HTZ1 (Histone H2A.Z), Saccharomyces cerevisiae [Q12692]

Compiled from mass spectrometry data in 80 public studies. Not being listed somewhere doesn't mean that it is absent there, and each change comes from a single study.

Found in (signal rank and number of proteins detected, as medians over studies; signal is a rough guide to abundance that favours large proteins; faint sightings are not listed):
- colonies	#440 of 2500 (1 study)
- cultured cells	#920 of 3200 (68 studies, middle half 490 to 1300)
- meiotic cells	#1200 of 2600 (1 study)

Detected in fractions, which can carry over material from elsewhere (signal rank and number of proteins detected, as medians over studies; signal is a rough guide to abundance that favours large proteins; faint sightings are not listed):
- cultured cells, nucleus	#370 of 3300 (1 study)
- cultured cells, chromatin	#530 of 4300 (2 studies, 390 to 670)
- cultured cells, 78,000 g pellet	#440 of 2800 (1 study)
- cultured cells, 24,000 g pellet	#490 of 3400 (1 study)
- cultured cells, carbonate-washed membranes	#490 of 2900 (1 study)
- cultured cells, mitochondria	#560 of 3000 (3 studies, 300 to 680)
- cultured cells, 12,000 g pellet	#680 of 3600 (1 study)
- cultured cells, 6,000 g pellet	#720 of 4000 (1 study)
- cultured cells, crude membranes	#670 of 3500 (1 study)
- cultured cells, 1,000 g pellet	#730 of 3900 (1 study)
- cultured cells, 3,000 g pellet	#760 of 3900 (1 study)

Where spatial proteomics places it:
- nucleus	yeast cells

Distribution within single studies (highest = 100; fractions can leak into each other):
- fractions of cultured cells: carbonate-washed membranes 100, crude membranes 71, whole 41, ER membranes, Rtn1 immunoisolation 25
- fractions of cultured cells: 100 kDa filter retentate 100, 30 kDa filter retentate 6, 50 kDa filter retentate 5
- fractions of cultured cells: 3,000 g pellet 100, 24,000 g pellet 98, 6,000 g pellet 94, 1,000 g pellet 94, down to cytosol 32

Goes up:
- Saccharomyces cerevisiae chemostat cultures at dilution rate 0.2 per hour | nitrogen limitation (C/N 30) vs carbon limitation | 1.5x (n=2)
- Saccharomyces cerevisiae chemostat cultures at dilution rate 0.2 per hour | nitrogen limitation (C/N 50) vs carbon limitation | 1.9x (n=2)
- Saccharomyces cerevisiae chemostat cultures at dilution rate 0.2 per hour | nitrogen limitation (C/N 115) vs carbon limitation | 2.5x (n=2)
- diploid SK1 budding yeast cells | 5 h vs 0 h in sporulation medium | 1.5x (n=3)
- diploid SK1 budding yeast cells | 10 h vs 0 h in sporulation medium | 2.1x (n=3)

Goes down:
- chromatin fraction of alpha-factor G1-arrested Saccharomyces cerevisiae cells | Zeocin vs untreated, in wild-type cells | 2.6x (n=3)
- clarified lysate of Saccharomyces cerevisiae BY4742 cells from log-phase culture | desiccated and rehydrated soluble fraction vs total lysate | 1.9x (n=3)

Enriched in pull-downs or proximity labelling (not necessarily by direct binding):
- affinity purifications of Sgo1-6His-3Flag from Saccharomyces cerevisiae cells arrested in benomyl vs affinity purifications from Saccharomyces cerevisiae cells arrested in benomyl | Sgo1-6His-3Flag pull-down vs untagged control | quantified only in wild-type Sgo1 (n=3)
- anti-GFP pull-downs from Saccharomyces cerevisiae rho0 cells lacking mitochondrial DNA grown in galactose medium | Hsp78-GFP pull-down vs control pull-down, both in rho0 cells | quantified only in rho0 Hsp78-GFP (n=4)
- anti-FLAG pull-downs of Sgo1-6His-3FLAG from benomyl-arrested Saccharomyces cerevisiae cells vs anti-FLAG pull-downs of untagged Sgo1 from benomyl-arrested Saccharomyces cerevisiae cells | Sgo1-FLAG pull-down vs untagged control | 4x (n=5)
- GFP-Trap pull-downs from baker's yeast cells | Pwp2-GFP pull-down vs GFP alone, both with empty vector | quantified only in Pwp2 ev (n=4)
- GFP-Trap pull-downs from baker's yeast cells | Utp18-GFP pull-down vs GFP alone, both with empty vector | quantified only in Utp18 ev (n=4)